## A0A5F5XZ27, Ig-like domain-containing protein, Felis catus

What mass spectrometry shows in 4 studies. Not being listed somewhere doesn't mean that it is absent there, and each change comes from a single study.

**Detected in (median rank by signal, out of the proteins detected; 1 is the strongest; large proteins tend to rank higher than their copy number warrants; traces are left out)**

  urine [#6 of 200 (1 study)]
  connective tissue [#25 of 1800 (1 study)]
  blood serum [#69 of 1600 (1 study)]
  adipose tissue [#43 of 350 (1 study)]
  skeletal muscle [#340 of 2100 (1 study)]
  oocytes [#820 of 3200 (1 study)]